## Caenorhabditis elegans mrps-5 (Small ribosomal subunit protein uS5m) [Q93425]

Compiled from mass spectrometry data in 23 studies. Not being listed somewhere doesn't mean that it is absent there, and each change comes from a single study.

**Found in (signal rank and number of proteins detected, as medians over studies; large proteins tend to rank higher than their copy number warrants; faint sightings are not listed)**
whole worm: no. 460 of 1400 (1 study)
young adult: no. 1200 of 5200 (2 studies, 1000 to 1500)
whole animal: no. 1400 of 5000 (3 studies, 1100 to 1400)
L4 larva: no. 1500 of 6000 (1 study)
gonad: no. 1000 of 2500 (1 study)
whole organism: no. 1600 of 4100 (6 studies, 1200 to 2000)
whole body: no. 1900 of 5100 (7 studies, 1200 to 3100)
larva: no. 1600 of 3300 (1 study)
intestine: no. 1200 of 1800 (1 study)

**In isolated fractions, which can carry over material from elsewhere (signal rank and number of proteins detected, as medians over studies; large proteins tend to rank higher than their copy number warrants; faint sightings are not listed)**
whole animal, insoluble fraction: no. 750 of 3900 (1 study)
L4 larva, mitochondria: no. 1600 of 5900 (1 study)

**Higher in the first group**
whole daf-2(e1370) mutant Caenorhabditis elegans larvae; L3 larvae (exiting dauer) vs dauer larvae: 13× (n=3)
insoluble fraction of lysate from non-synchronized hsp-17 deletion Caenorhabditis elegans heated at 37 °C; added Hsp16.2 vs no added chaperone: 2.5× (n=4)

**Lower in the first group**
insoluble protein aggregates from Caenorhabditis elegans; day 6 vs day 0, wild type: 1.6× (n=3)
soluble fraction of lysate from non-synchronized hsp-17 deletion Caenorhabditis elegans heated at 37 °C; added Hsp17 vs no added chaperone: 1.6× (n=4)
whole adult C. elegans worms; day 5 vs day 1 of adulthood, wild type: 2.9× (n=4)
whole adult C. elegans worms; day 15 vs day 1 of adulthood, wild type: 2.8× (n=4)

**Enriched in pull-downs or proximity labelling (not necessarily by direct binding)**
oligo(dT) pull-downs from young adult wild-type Caenorhabditis elegans worms; UV-crosslinked vs non-crosslinked oligo(dT) capture, wild type: 50× (n=2)
oligo(dT) pull-downs from young adult vhl-1(ok161) mutant Caenorhabditis elegans worms; UV-crosslinked vs non-crosslinked oligo(dT) capture, vhl-1(ok161) mutant: 20× (n=2)

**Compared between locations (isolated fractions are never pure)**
Caenorhabditis elegans; gonad vs intestine, single-worm tissue: 4.7× higher (n=6)
Caenorhabditis elegans; gonad vs intestine: 2× higher (n=3)